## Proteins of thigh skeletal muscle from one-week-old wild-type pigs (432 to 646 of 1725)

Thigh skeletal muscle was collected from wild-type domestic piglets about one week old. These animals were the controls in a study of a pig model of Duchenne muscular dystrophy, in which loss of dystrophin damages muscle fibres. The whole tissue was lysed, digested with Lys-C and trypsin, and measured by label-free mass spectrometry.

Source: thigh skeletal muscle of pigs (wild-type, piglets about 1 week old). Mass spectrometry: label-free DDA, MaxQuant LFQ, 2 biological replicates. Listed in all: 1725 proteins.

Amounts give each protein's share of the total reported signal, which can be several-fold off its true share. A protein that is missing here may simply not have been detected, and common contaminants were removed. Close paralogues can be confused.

| rank | gene or accession | description | share (ppm) | found in |
| --- | --- | --- | --- | --- |
| 432 | XP_020923522.1 | myosin-10 | 110 | 2/2 |
| 433 | NP_001231105.1 | MICOS complex subunit MIC19 | 110 | 2/2 |
| 434 | XP_003129968.1 | 40S ribosomal protein S25 | 110 | 2/2 |
| 435 | RPL23 | Large ribosomal subunit protein uL14 | 110 | 2/2 |
| 436 | ATP1B1 | Sodium/potassium-transporting ATPase subunit beta-1 | 110 | 2/2 |
| 437 | NP_001103415.1 | cadherin-13 precursor | 110 | 2/2 |
| 438 | NP_001182048.1 | protein disulfide-isomerase A6 precursor | 110 | 2/2 |
| 439 | XP_013840673.2 | myosin light chain kinase 2, skeletal/cardiac muscle | 110 | 2/2 |
| 440 | XP_003123233.2 | NADH dehydrogenase | 110 | 2/2 |
| 441 | XP_020919974.1 | bifunctional glutamate/proline--tRNA ligase isoform X2 | 110 | 2/2 |
| 442 | ACY1 | Aminoacylase-1 | 110 | 2/2 |
| 443 | XP_003360037.3 | protein-glutamine gamma-glutamyltransferase 2 | 110 | 2/2 |
| 444 | XP_020946619.1 | parvalbumin alpha isoform X2 | 110 | 2/2 |
| 445 | XP_003129141.2 | starch-binding domain-containing protein 1 | 110 | 2/2 |
| 446 | XP_003355850.1 | ubiquinone biosynthesis protein COQ9, mitochondrial | 110 | 2/2 |
| 447 | XP_020955873.1 | adenylyl cyclase-associated protein 2 | 110 | 2/2 |
| 448 | XP_013848215.2 | laminin subunit alpha-4 | 100 | 2/2 |
| 449 | XP_003121938.1 | 40S ribosomal protein S6 isoform X1 | 100 | 2/2 |
| 450 | XP_020940379.1 | fibrillin-2 | 100 | 2/2 |
| 451 | XP_003133314.1 | aspartate--tRNA ligase, cytoplasmic isoform X1 | 100 | 2/2 |
| 452 | XP_020950008.1 | heterogeneous nuclear ribonucleoprotein L | 100 | 2/2 |
| 453 | YP_004021577.1 | cytochrome c oxidase subunit I (mitochondrion) | 100 | 2/2 |
| 454 | XP_020918524.1 | ubiquitin carboxyl-terminal hydrolase 28 isoform X19 | 100 | 1/2 |
| 455 | NP_001131091.1 | 40S ribosomal protein S3a | 100 | 2/2 |
| 456 | NP_001254763.1 | protein disulfide-isomerase A4 precursor | 100 | 2/2 |
| 457 | XP_020955157.1 | prostaglandin reductase 2 isoform X2 | 100 | 2/2 |
| 458 | RPS12 | Small ribosomal subunit protein eS12 | 99 | 2/2 |
| 459 | XP_020921569.1 | collagen alpha-1(IV) chain | 99 | 2/2 |
| 460 | RPL32 | Large ribosomal subunit protein eL32 | 98 | 2/2 |
| 461 | XP_020939457.1 | interleukin enhancer-binding factor 3 isoform X4 | 98 | 2/2 |
| 462 | XP_003127229.3 | 40S ribosomal protein S19 isoform X2 | 97 | 2/2 |
| 463 | XP_003131575.2 | puromycin-sensitive aminopeptidase | 97 | 2/2 |
| 464 | PRKAR1A | cAMP-dependent protein kinase type I-alpha regulatory subunit | 97 | 2/2 |
| 465 | NP_999472.1 | 10 kDa heat shock protein, mitochondrial | 97 | 1/2 |
| 466 | RPL10 | Large ribosomal subunit protein uL16 | 97 | 2/2 |
| 467 | ANXA1 | Annexin A1 | 97 | 2/2 |
| 468 | XP_020957544.1 | heterogeneous nuclear ribonucleoprotein D0 isoform X4 | 97 | 2/2 |
| 469 | XP_020949269.1 | delta(3,5)-Delta(2,4)-dienoyl-CoA isomerase, mitochondrial isoform X2 | 97 | 2/2 |
| 470 | XP_020938417.1 | carnosine synthase 1 isoform X2 | 96 | 2/2 |
| 471 | NP_001090944.2 | NADH dehydrogenase | 96 | 2/2 |
| 472 | NP_001233172.1 | carnitine O-palmitoyltransferase 2, mitochondrial precursor | 96 | 2/2 |
| 473 | RPS17 | Small ribosomal subunit protein eS17 | 96 | 2/2 |
| 474 | XP_001927782.1 | polyadenylate-binding protein 1 | 96 | 2/2 |
| 475 | XP_003128181.1 | 40S ribosomal protein S5 | 95 | 2/2 |
| 476 | XP_003482544.2 | 60S ribosomal protein L27a | 95 | 2/2 |
| 477 | NP_001107756.1 | 60S ribosomal protein L5 | 95 | 2/2 |
| 478 | NP_001230999.1 | 40S ribosomal protein S11 | 95 | 2/2 |
| 479 | NP_001230317.1 | heat shock protein beta-7 | 94 | 2/2 |
| 480 | XP_005666819.2 | general vesicular transport factor p115 | 94 | 2/2 |
| 481 | XP_003124114.4 | dihydropyrimidinase-related protein 3 | 93 | 2/2 |
| 482 | XP_001927901.1 | UV excision repair protein RAD23 homolog B | 92 | 2/2 |
| 483 | NP_001230144.1 | exportin-2 | 92 | 2/2 |
| 484 | XP_003125080.1 | sepiapterin reductase | 92 | 2/2 |
| 485 | XP_003134775.1 | NADH dehydrogenase | 92 | 2/2 |
| 486 | CAPNS1 | Calpain small subunit 1 | 91 | 2/2 |
| 487 | XP_020928151.1 | myopalladin isoform X1 | 91 | 2/2 |
| 488 | NP_001231180.1 | myosin regulatory light chain 2 protein isoform 2 | 91 | 2/2 |
| 489 | CAPN1 | Calpain-1 catalytic subunit | 91 | 2/2 |
| 490 | XP_003484071.1 | calumenin isoform X1 | 91 | 2/2 |
| 491 | GLRX | Glutaredoxin-1 | 90 | 2/2 |
| 492 | XP_020936354.1 | phosphorylase b kinase regulatory subunit alpha, skeletal muscle isoform isoform X5 | 89 | 2/2 |
| 493 | CAPN3 | Calpain-3 | 89 | 2/2 |
| 494 | XP_005661458.2 | NADH dehydrogenase | 89 | 2/2 |
| 495 | XP_005664319.2 | ubiquitin-conjugating enzyme E2 N | 89 | 2/2 |
| 496 | XP_020924181.1 | transforming protein RhoA isoform X1 | 88 | 2/2 |
| 497 | XP_005673018.1 | 14-3-3 protein beta/alpha | 88 | 2/2 |
| 498 | XP_020954569.1 | ras GTPase-activating-like protein IQGAP1 | 87 | 2/2 |
| 499 | PRDX6 | Peroxiredoxin-6 | 87 | 2/2 |
| 500 | XP_020925256.1 | glycogenin-1 isoform X2 | 86 | 2/2 |
| 501 | NP_001231079.1 | transgelin | 86 | 2/2 |
| 502 | PCMT1 | Protein-L-isoaspartate(D-aspartate) O-methyltransferase | 86 | 2/2 |
| 503 | XP_020933696.1 | ribosome-binding protein 1 isoform X2 | 85 | 2/2 |
| 504 | XP_005663367.1 | farnesyl pyrophosphate synthase isoform X4 | 85 | 2/2 |
| 505 | XP_020921568.1 | collagen alpha-2(IV) chain | 85 | 2/2 |
| 506 | DDX39B | Spliceosome RNA helicase DDX39B | 84 | 2/2 |
| 507 | XP_005656456.1 | methylmalonate-semialdehyde dehydrogenase | 84 | 2/2 |
| 508 | XP_003353925.2 | mitochondrial carrier homolog 2 | 83 | 2/2 |
| 509 | XP_020921924.1 | pigment epithelium-derived factor isoform X1 | 83 | 2/2 |
| 510 | XP_013851951.1 | NADH dehydrogenase | 83 | 2/2 |
| 511 | XP_013833856.2 | serpin A3-5 | 83 | 2/2 |
| 512 | CAMK2D | Calcium/calmodulin-dependent protein kinase type II subunit delta | 82 | 2/2 |
| 513 | XP_013843758.1 | proliferation-associated protein 2G4 isoform X1 | 81 | 2/2 |
| 514 | RPL21 | Large ribosomal subunit protein eL21 | 81 | 2/2 |
| 515 | XP_003132625.1 | fetuin-B | 81 | 2/2 |
| 516 | XP_020957784.1 | fermitin family homolog 2 isoform X4 | 80 | 2/2 |
| 517 | TFRC | Transferrin receptor protein 1 | 80 | 2/2 |
| 518 | CDC42 | Cell division control protein 42 homolog | 80 | 2/2 |
| 519 | XP_020951173.1 | heterogeneous nuclear ribonucleoprotein R isoform X2 | 80 | 2/2 |
| 520 | ESD | S-formylglutathione hydrolase | 80 | 2/2 |
| 521 | NP_001231568.1 | histidine-rich glycoprotein precursor | 80 | 2/2 |
| 522 | XP_020926897.1 | fragile X mental retardation syndrome-related protein 1 isoform X1 | 79 | 2/2 |
| 523 | XP_003361930.1 | NADH dehydrogenase | 79 | 2/2 |
| 524 | NP_999423.2 | cAMP-dependent protein kinase type II-alpha regulatory subunit | 79 | 2/2 |
| 525 | GLUD1 | Glutamate dehydrogenase 1, mitochondrial | 79 | 2/2 |
| 526 | RPN1 | Dolichyl-diphosphooligosaccharide--protein glycosyltransferase subunit 1 | 79 | 2/2 |
| 527 | NP_001302675.1 | carbonyl reductase | 78 | 2/2 |
| 528 | XP_020947723.1 | dynamin-1-like protein isoform X8 | 78 | 2/2 |
| 529 | XP_003132745.1 | 60S ribosomal protein L24 | 78 | 2/2 |
| 530 | SLC25A6 | ADP/ATP translocase 3 | 78 | 2/2 |
| 531 | XP_020934876.1 | 3-hydroxyisobutyrate dehydrogenase, mitochondrial | 78 | 2/2 |
| 532 | XP_020949999.1 | talin-2 isoform X6 | 78 | 2/2 |
| 533 | XP_020934812.1 | calnexin isoform X1 | 77 | 2/2 |
| 534 | XP_020925016.1 | cullin-associated NEDD8-dissociated protein 2 isoform X1 | 76 | 2/2 |
| 535 | XP_003359029.4 | NADH dehydrogenase | 76 | 2/2 |
| 536 | XP_020946138.1 | alanine aminotransferase 1 isoform X4 | 75 | 2/2 |
| 537 | NP_001230725.1 | NADH dehydrogenase | 75 | 2/2 |
| 538 | XP_020940443.1 | transforming growth factor-beta-induced protein ig-h3 | 75 | 2/2 |
| 539 | NP_001123450.1 | cytochrome b-c1 complex subunit 9 | 75 | 2/2 |
| 540 | NP_001093658.1 | calpain-2 catalytic subunit | 74 | 2/2 |
| 541 | XP_001929141.1 | ubiquinone biosynthesis monooxygenase COQ6, mitochondrial | 74 | 2/2 |
| 542 | COX7A1 | Cytochrome c oxidase subunit 7A1, mitochondrial | 74 | 1/2 |
| 543 | XP_020935759.1 | nucleosome assembly protein 1-like 4 isoform X2 | 74 | 2/2 |
| 544 | TPM4 | Tropomyosin alpha-4 chain | 73 | 2/2 |
| 545 | XP_020949464.1 | splicing factor 3B subunit 3 | 73 | 2/2 |
| 546 | TTR | Transthyretin | 73 | 2/2 |
| 547 | AKR1A1 | Aldo-keto reductase family 1 member A1 | 73 | 2/2 |
| 548 | XP_001927992.1 | lactoylglutathione lyase | 73 | 2/2 |
| 549 | TXN | Thioredoxin | 72 | 2/2 |
| 550 | RPS18 | Small ribosomal subunit protein uS13 | 72 | 2/2 |
| 551 | XP_005672502.2 | NADH dehydrogenase | 72 | 2/2 |
| 552 | XP_003126030.2 | NADH-cytochrome b5 reductase 3-like | 72 | 2/2 |
| 553 | XP_020949450.1 | alanine--tRNA ligase, cytoplasmic | 71 | 2/2 |
| 554 | XP_005663949.1 | prostaglandin E synthase 3 isoform X2 | 71 | 2/2 |
| 555 | RPS20 | Small ribosomal subunit protein uS10 | 71 | 2/2 |
| 556 | XP_020933357.1 | cardiomyopathy-associated protein 5 isoform X1 | 71 | 2/2 |
| 557 | NP_001230406.1 | 26S proteasome non-ATPase regulatory subunit 2 | 71 | 2/2 |
| 558 | XP_020932879.1 | dolichyl-diphosphooligosaccharide--protein glycosyltransferase subunit 2 isoform X4 | 71 | 2/2 |
| 559 | XP_013834051.1 | 60S ribosomal protein L9 isoform X1 | 70 | 2/2 |
| 560 | XP_020924672.1 | sarcolemmal membrane-associated protein isoform X1 | 70 | 2/2 |
| 561 | XP_020949539.1 | peptidyl-prolyl cis-trans isomerase B | 70 | 2/2 |
| 562 | NP_001139226.1 | telethonin | 70 | 2/2 |
| 563 | XP_003354151.1 | cAMP-dependent protein kinase catalytic subunit alpha isoform X2 | 70 | 2/2 |
| 564 | RAB1B | Ras-related protein Rab-1B | 69 | 2/2 |
| 565 | NP_001231165.1 | SH3 domain-binding glutamic acid-rich protein | 69 | 2/2 |
| 566 | XP_003131314.1 | beta-2-glycoprotein 1 isoform X1 | 69 | 2/2 |
| 567 | XP_020947062.1 | sorting and assembly machinery component 50 homolog isoform X1 | 69 | 2/2 |
| 568 | XP_003126523.1 | Y-box-binding protein 3 isoform X1 | 69 | 2/2 |
| 569 | XP_001929666.1 | kelch-like protein 31 | 68 | 2/2 |
| 570 | XP_001925115.3 | inorganic pyrophosphatase | 68 | 2/2 |
| 571 | XP_020945342.1 | heterogeneous nuclear ribonucleoprotein Q isoform X3 | 68 | 2/2 |
| 572 | NP_001230514.1 | ras-related C3 botulinum toxin substrate 1 | 67 | 2/2 |
| 573 | XP_013849177.1 | protein NipSnap homolog 3A-like isoform X2 | 67 | 2/2 |
| 574 | XP_005671204.1 | annexin A11 isoform X2 | 67 | 2/2 |
| 575 | XP_020923218.1 | unconventional myosin-Ic isoform X4 | 67 | 2/2 |
| 576 | XP_020942212.1 | 40S ribosomal protein S15a isoform X1 | 67 | 2/2 |
| 577 | SAR1B | Small COPII coat GTPase SAR1B | 66 | 2/2 |
| 578 | XP_020956132.1 | serine/threonine-protein phosphatase 2B catalytic subunit alpha isoform isoform X4 | 66 | 2/2 |
| 579 | XP_001925819.3 | ubiquitin carboxyl-terminal hydrolase 5 isoform X3 | 65 | 2/2 |
| 580 | XP_020951502.1 | adenylate kinase 2, mitochondrial isoform X2 | 65 | 2/2 |
| 581 | NP_001231672.1 | NADH dehydrogenase | 64 | 2/2 |
| 582 | NP_001093400.1 | fatty acid synthase | 64 | 2/2 |
| 583 | NP_001192023.1 | ubiquitin-conjugating enzyme E2 variant 1 | 64 | 2/2 |
| 584 | SDHC | Succinate dehydrogenase cytochrome b560 subunit, mitochondrial | 64 | 2/2 |
| 585 | XP_003124794.2 | elongin-B | 63 | 2/2 |
| 586 | RPS21 | Small ribosomal subunit protein eS21 | 63 | 2/2 |
| 587 | XP_020929556.1 | heterogeneous nuclear ribonucleoprotein F | 63 | 2/2 |
| 588 | XP_001925705.4 | serine--tRNA ligase, cytoplasmic | 63 | 2/2 |
| 589 | XP_020948034.1 | pregnancy zone protein | 63 | 2/2 |
| 590 | XP_020924205.1 | guanine nucleotide-binding protein G(i) subunit alpha-2 isoform X1 | 63 | 2/2 |
| 591 | XP_001928111.1 | 14-3-3 protein eta | 62 | 2/2 |
| 592 | NP_001230149.1 | lon protease homolog, mitochondrial | 62 | 2/2 |
| 593 | ALDH2 | Aldehyde dehydrogenase, mitochondrial | 62 | 2/2 |
| 594 | XP_005652592.1 | poly(rC)-binding protein 2 isoform X26 | 62 | 2/2 |
| 595 | NP_001138373.1 | proteasome subunit alpha type-5 | 61 | 2/2 |
| 596 | XP_003483583.1 | phosphoglycerate mutase 1 | 61 | 2/2 |
| 597 | XP_003132357.4 | succinate--CoA ligase | 61 | 2/2 |
| 598 | PPP2CA | Serine/threonine-protein phosphatase 2A catalytic subunit alpha isoform | 60 | 2/2 |
| 599 | XP_005663466.1 | interleukin enhancer-binding factor 2 | 60 | 2/2 |
| 600 | XP_020937608.1 | lamina-associated polypeptide 2, isoforms beta/gamma isoform X3 | 60 | 2/2 |
| 601 | XP_020927726.1 | protein SET isoform X3 | 59 | 2/2 |
| 602 | XP_020925076.1 | coatomer subunit gamma-1 | 59 | 2/2 |
| 603 | XP_020925095.1 | ras-related protein Rab-7a isoform X1 | 59 | 2/2 |
| 604 | XP_020931811.1 | obg-like ATPase 1 | 59 | 2/2 |
| 605 | XP_003354038.1 | mitochondrial import inner membrane translocase subunit Tim13 | 59 | 2/2 |
| 606 | NP_001116568.1 | hsp90 co-chaperone Cdc37 | 59 | 2/2 |
| 607 | XP_003126904.2 | lysine--tRNA ligase isoform X2 | 59 | 2/2 |
| 608 | XP_020929150.1 | up-regulated during skeletal muscle growth protein 5 | 58 | 1/2 |
| 609 | VAPB | Vesicle-associated membrane protein-associated protein B | 58 | 2/2 |
| 610 | XP_003134215.1 | NADH dehydrogenase | 58 | 2/2 |
| 611 | ITGB1 | Integrin beta-1 | 58 | 2/2 |
| 612 | XP_020920811.1 | importin subunit alpha-4 isoform X3 | 58 | 2/2 |
| 613 | XP_020936881.1 | 14 kDa phosphohistidine phosphatase isoform X8 | 57 | 2/2 |
| 614 | XP_003123013.1 | proteasome subunit alpha type-1 | 57 | 2/2 |
| 615 | XP_020938399.1 | NADH dehydrogenase | 57 | 2/2 |
| 616 | XP_020924272.1 | eukaryotic translation initiation factor 4 gamma 1 isoform X17 | 57 | 2/2 |
| 617 | NP_001231282.1 | proteasome subunit beta type-1 | 57 | 2/2 |
| 618 | XP_020926990.1 | collagen alpha-6(VI) chain | 57 | 2/2 |
| 619 | XP_020952101.1 | nexilin isoform X3 | 57 | 2/2 |
| 620 | XP_020954784.1 | pyruvate kinase PKM isoform X8 | 57 | 2/2 |
| 621 | XP_003129916.2 | heat shock protein beta-2 | 57 | 2/2 |
| 622 | RTCB | RNA-splicing ligase RtcB homolog | 57 | 2/2 |
| 623 | XP_020944110.1 | monocarboxylate transporter 1 isoform X1 | 56 | 2/2 |
| 624 | NP_001172107.1 | NADH dehydrogenase | 56 | 2/2 |
| 625 | XP_020920488.1 | ras suppressor protein 1 isoform X3 | 56 | 2/2 |
| 626 | RPL11 | Large ribosomal subunit protein uL5 | 56 | 2/2 |
| 627 | NP_001161107.1 | isovaleryl-CoA dehydrogenase, mitochondrial | 56 | 2/2 |
| 628 | NP_001014971.1 | collagen alpha-1(V) chain precursor | 56 | 2/2 |
| 629 | XP_020930925.1 | vigilin | 56 | 2/2 |
| 630 | XP_005673553.1 | peroxiredoxin-4 isoform X2 | 56 | 2/2 |
| 631 | NP_001230502.1 | protein FAM162A | 55 | 2/2 |
| 632 | XP_001928377.1 | eukaryotic translation initiation factor 3 subunit A | 55 | 2/2 |
| 633 | XP_020954186.1 | muscular LMNA-interacting protein isoform X10 | 55 | 2/2 |
| 634 | RPS23 | Small ribosomal subunit protein uS12 | 55 | 2/2 |
| 635 | NP_001231575.1 | NADH dehydrogenase | 55 | 2/2 |
| 636 | RPS28 | Small ribosomal subunit protein eS28 | 54 | 2/2 |
| 637 | XP_020941908.1 | guanine nucleotide-binding protein G(I)/G(S)/G(T) subunit beta-2 | 54 | 2/2 |
| 638 | XP_020924121.1 | 60S ribosomal protein L15 isoform X1 | 54 | 2/2 |
| 639 | XP_020950538.1 | 40S ribosomal protein S9 | 54 | 2/2 |
| 640 | XP_013834901.1 | thy-1 membrane glycoprotein isoform X1 | 54 | 2/2 |
| 641 | XP_013851035.1 | RNA-binding protein FUS isoform X1 | 54 | 2/2 |
| 642 | XP_003122699.2 | DNA damage-binding protein 1 | 54 | 2/2 |
| 643 | NP_001231927.1 | transcription factor BTF3 | 54 | 2/2 |
| 644 | XP_003359993.1 | alpha-1-syntrophin | 54 | 2/2 |
| 645 | CAV3 | Caveolin-3 | 54 | 2/2 |
| 646 | XP_005669292.1 | dehydrogenase/reductase SDR family member 7C isoform X2 | 53 | 2/2 |